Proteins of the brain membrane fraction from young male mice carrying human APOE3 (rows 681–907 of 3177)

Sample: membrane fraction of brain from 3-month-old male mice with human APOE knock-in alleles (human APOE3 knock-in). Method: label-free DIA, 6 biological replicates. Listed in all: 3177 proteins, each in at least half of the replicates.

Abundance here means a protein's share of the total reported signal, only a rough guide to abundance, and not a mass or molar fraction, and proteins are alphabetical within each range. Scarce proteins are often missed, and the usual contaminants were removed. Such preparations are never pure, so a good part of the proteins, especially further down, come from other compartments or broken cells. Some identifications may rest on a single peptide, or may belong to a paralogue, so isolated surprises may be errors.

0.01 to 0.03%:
Gene	Protein name
Abhd16a	Phosphatidylserine lipase ABHD16A
Abi1	Abl interactor 1
Abi2	Abl interactor 2
Ablim2	Actin-binding LIM protein 2
Acaa1a	3-ketoacyl-CoA thiolase A, peroxisomal
Acaa2	3-ketoacyl-CoA thiolase, mitochondrial
Acot13	Acyl-coenzyme A thioesterase 13
Acsbg1	Long-chain-fatty-acid--CoA ligase ACSBG1
Acsl1	Long-chain-fatty-acid--CoA ligase 1
Actn2	Alpha-actinin-2
Add3	Gamma-adducin
Adgrl1	Adhesion G protein-coupled receptor L1
Alcam	CD166 antigen
Aldh2	Aldehyde dehydrogenase, mitochondrial
Aldh6a1	Methylmalonate-semialdehyde/malonate-semialdehyde dehydrogenase [acylating], mitochondrial
Ank3	Ankyrin-3
Ankrd63	Ankyrin repeat domain-containing protein 63
Anxa7	Annexin A7
Arfgap1	ADP-ribosylation factor GTPase-activating protein 1
Arl6ip5	PRA1 family protein 3
Arpc3	Actin-related protein 2/3 complex subunit 3
Atl1	Atlastin-1
Atp5f1e	ATP synthase F(1) complex subunit epsilon, mitochondrial
Bphl	Serine hydrolase BPHL
Ca4	Carbonic anhydrase 4
Cadm1	Cell adhesion molecule 1
Cadps	Calcium-dependent secretion activator 1
Cadps2	Calcium-dependent secretion activator 2
Caskin1	Caskin-1
Cct4	T-complex protein 1 subunit delta
Cct5	T-complex protein 1 subunit epsilon
Cct6a	T-complex protein 1 subunit zeta
Cd200	OX-2 membrane glycoprotein
Cds2	Phosphatidate cytidylyltransferase 2
Cenpv	Centromere protein V
Chchd6	MICOS complex subunit Mic25
Clasp2	CLIP-associating protein 2
Cmas	N-acylneuraminate cytidylyltransferase
Cmtm5	CKLF-like MARVEL transmembrane domain-containing protein 5
Cnrip1	CB1 cannabinoid receptor-interacting protein 1
Cntn2	Contactin-2
Coro1c	Coronin-1C
Cryab	Alpha-crystallin B chain
Crym	Ketimine reductase mu-crystallin
Ctbp1	C-terminal-binding protein 1
Ctsb	Cathepsin B
Cyb5r3	NADH-cytochrome b5 reductase 3
Cyp46a1	Cholesterol 24-hydroxylase
Cyrib	CYFIP-related Rac1 interactor B
Cyth2	Cytohesin-2
Dctn1	Dynactin subunit 1
Ddah1	N(G),N(G)-dimethylarginine dimethylaminohydrolase 1
Ddost	Dolichyl-diphosphooligosaccharide--protein glycosyltransferase 48 kDa subunit
Ddx3x	ATP-dependent RNA helicase DDX3X
Ddx6	Probable ATP-dependent RNA helicase DDX6
Decr1	2,4-dienoyl-CoA reductase [(3E)-enoyl-CoA-producing], mitochondrial
Dlg1	Disks large homolog 1
Dmxl2	DmX-like protein 2
Dnaja2	DnaJ homolog subfamily A member 2
Dnajc11	DnaJ homolog subfamily C member 11
Dnajc6	Auxilin
Dync1li1	Cytoplasmic dynein 1 light intermediate chain 1
Echs1	Enoyl-CoA hydratase, mitochondrial
Eef1b	Elongation factor 1-beta
Eef2	Elongation factor 2
Ehd3	EH domain-containing protein 3
Eif2s1	Eukaryotic translation initiation factor 2 subunit 1
Elmo1	Engulfment and cell motility protein 1
Enpp6	Glycerophosphocholine cholinephosphodiesterase ENPP6
Epb41l2	Band 4.1-like protein 2
Erp29	Endoplasmic reticulum resident protein 29
Etfdh	Electron transfer flavoprotein-ubiquinone oxidoreductase, mitochondrial
Ewsr1	RNA-binding protein EWS
Fasn	Fatty acid synthase
Fbxo2	F-box only protein 2
Fech	Ferrochelatase, mitochondrial
Flot2	Flotillin-2
Fxyd1	Phospholemman
Fxyd7	FXYD domain-containing ion transport regulator 7
Gabra1	Gamma-aminobutyric acid receptor subunit alpha-1
Ganab	Neutral alpha-glucosidase AB
Gda	Guanine deaminase
Git1	ARF GTPase-activating protein GIT1
Gnai3	Guanine nucleotide-binding protein G(i) subunit alpha-3
Gng12	Guanine nucleotide-binding protein G(I)/G(S)/G(O) subunit gamma-12
Gpc1	Glypican-1
Gphn	Gephyrin
Gria1	Glutamate receptor 1
Gstm1	Glutathione S-transferase Mu 1
H3c2	Histone H3.2
Hcn2	Potassium/sodium hyperpolarization-activated cyclic nucleotide-gated channel 2
Hdgfl3	Hepatoma-derived growth factor-related protein 3
Hmox2	Heme oxygenase 2
Hsdl1	Inactive hydroxysteroid dehydrogenase-like protein 1
Hspa1a	Heat shock 70 kDa protein 1A
Hyou1	Hypoxia up-regulated protein 1
Iqsec1	IQ motif and SEC7 domain-containing protein 1
Kcna2	Potassium voltage-gated channel subfamily A member 2
Kcnj10	ATP-sensitive inward rectifier potassium channel 10
Khdrbs1	KH domain-containing, RNA-binding, signal transduction-associated protein 1
Khsrp	Far upstream element-binding protein 2
Kif2a	Kinesin-like protein KIF2A
Lamc1	Laminin subunit gamma-1
Lingo1	Leucine-rich repeat and immunoglobulin-like domain-containing nogo receptor-interacting protein 1
Lmnb2	Lamin-B2
Lonp1	Lon protease homolog, mitochondrial
Lrrc57	Leucine-rich repeat-containing protein 57
Lrrc59	Leucine-rich repeat-containing protein 59
Macf1	Microtubule-actin cross-linking factor 1, isoforms 1/2/3/4
Mapk1	Mitogen-activated protein kinase 1
Mff	Mitochondrial fission factor
Mpc2	Mitochondrial pyruvate carrier 2
Mras	Ras-related protein M-Ras
Mt-Cyb	Cytochrome b
Mtarc2	Mitochondrial amidoxime reducing component 2
Mtco1	Cytochrome c oxidase subunit 1
Mtx2	Metaxin-2
Myh9	Myosin-9
Myo18a	Unconventional myosin-XVIIIa
Ncan	Neurocan core protein
Nceh1	Neutral cholesterol ester hydrolase 1
Ndrg3	Protein NDRG3
Ndufb7	NADH dehydrogenase [ubiquinone] 1 beta subcomplex subunit 7
Ndufv3	NADH dehydrogenase [ubiquinone] flavoprotein 3, mitochondrial
Nherf1	Na(+)/H(+) exchange regulatory cofactor NHE-RF1
Nlgn3	Neuroligin-3
Npm1	Nucleophosmin
Nptx1	Neuronal pentraxin-1
Nrxn3	Neurexin-3
Numbl	Numb-like protein
Olfm1	Noelin
Opa3	Optic atrophy 3 protein homolog
Oxr1	Oxidation resistance protein 1
Pabpc1	Polyadenylate-binding protein 1
Pacs1	Phosphofurin acidic cluster sorting protein 1
Park7	Parkinson disease protein 7 homolog
Pcbp2	Poly(rC)-binding protein 2
Pdcd6	Programmed cell death protein 6
Pde2a	cGMP-dependent 3',5'-cyclic phosphodiesterase
Pdk3	[Pyruvate dehydrogenase (acetyl-transferring)] kinase isozyme 3, mitochondrial
Pfn1	Profilin-1
Phf24	PHD finger protein 24
Pi4ka	Phosphatidylinositol 4-kinase alpha
Plppr4	Phospholipid phosphatase-related protein type 4
Por	NADPH--cytochrome P450 reductase
Ppp1cb	Serine/threonine-protein phosphatase PP1-beta catalytic subunit
Ppp1r7	Protein phosphatase 1 regulatory subunit 7
Ppp2ca	Serine/threonine-protein phosphatase 2A catalytic subunit alpha isoform
Ppp2cb	Serine/threonine-protein phosphatase 2A catalytic subunit beta isoform
Ppp3cb	Serine/threonine-protein phosphatase 2B catalytic subunit beta isoform
Ppp3cc	Serine/threonine-protein phosphatase 2B catalytic subunit gamma isoform
Praf2	PRA1 family protein 2
Prkaca	cAMP-dependent protein kinase catalytic subunit alpha
Prrt1	Proline-rich transmembrane protein 1
Prrt2	Proline-rich transmembrane protein 2
Psd	PH and SEC7 domain-containing protein 1
Psd3	PH and SEC7 domain-containing protein 3
Rab1b	Ras-related protein Rab-1B
Rab5c	Ras-related protein Rab-5C
Rab8b	Ras-related protein Rab-8B
Ran	GTP-binding nuclear protein Ran
Rbm14	RNA-binding protein 14
Rbmx	RNA-binding motif protein, X chromosome
Rgs7	Regulator of G-protein signaling 7
Rhot1	Mitochondrial Rho GTPase 1
Rida	2-iminobutanoate/2-iminopropanoate deaminase
Rmdn3	Regulator of microtubule dynamics protein 3
Rogdi	Protein rogdi homolog
Rpl10a	Large ribosomal subunit protein uL1
Rpl13a	Large ribosomal subunit protein uL13
Rpl17	Large ribosomal subunit protein uL22
Rpl19	Large ribosomal subunit protein eL19
Rpl23	Large ribosomal subunit protein uL14
Rpl23a	Large ribosomal subunit protein uL23
Rpl24	Large ribosomal subunit protein eL24
Rpl31	Large ribosomal subunit protein eL31
Rpl32	Large ribosomal subunit protein eL32
Rpl36	Large ribosomal subunit protein eL36
Rplp0	Large ribosomal subunit protein uL10
Rpn1	Dolichyl-diphosphooligosaccharide--protein glycosyltransferase subunit 1
Rpn2	Dolichyl-diphosphooligosaccharide--protein glycosyltransferase subunit 2
Rps15a	Small ribosomal subunit protein uS8
Rps19	Small ribosomal subunit protein eS19
Rps2	Small ribosomal subunit protein uS5
Rps3a	Small ribosomal subunit protein eS1
S100b	Protein S100-B
Sacm1l	Phosphatidylinositol-3-phosphatase SAC1
Scamp1	Secretory carrier-associated membrane protein 1
Scn2a	Sodium channel protein type 2 subunit alpha
Septin2	Septin-2
Septin9	Septin-9
Sgip1	SH3-containing GRB2-like protein 3-interacting protein 1
Sh3glb2	Endophilin-B2
Shank2	SH3 and multiple ankyrin repeat domains protein 2
Shank3	SH3 and multiple ankyrin repeat domains protein 3
Skp1	S-phase kinase-associated protein 1
Skt	Sickle tail protein
Slc17a6	Vesicular glutamate transporter 2
Slc1a4	Neutral amino acid transporter A
Slc24a2	Sodium/potassium/calcium exchanger 2
Slc25a23	Mitochondrial adenyl nucleotide antiporter SLC25A23
Slc38a3	Sodium-coupled neutral amino acid transporter 3
Slc4a10	Sodium-driven chloride bicarbonate exchanger
Slc7a5	Large neutral amino acids transporter small subunit 1
Slc8a1	Sodium/calcium exchanger 1
Snap47	Synaptosomal-associated protein 47
Snrpd2	Small nuclear ribonucleoprotein Sm D2
Src	Proto-oncogene tyrosine-protein kinase Src
Stmn1	Stathmin
Stx7	Syntaxin-7
Syt7	Synaptotagmin-7
Tanc2	Protein TANC2
Tcp1	T-complex protein 1 subunit alpha
Tecr	Very-long-chain enoyl-CoA reductase
Timm50	Mitochondrial import inner membrane translocase subunit TIM50
Tjp2	Tight junction protein 2
Tkt	Transketolase
Tln1	Talin-1
Tln2	Talin-2
Tmem30a	Cell cycle control protein 50A
Tollip	Toll-interacting protein
Tpm1	Tropomyosin alpha-1 chain
Tpm2	Tropomyosin beta chain
Tuba8	Tubulin alpha-8 chain
Tubal3	Tubulin alpha chain-like 3
Vat1	Synaptic vesicle membrane protein VAT-1 homolog
Vcan	Versican core protein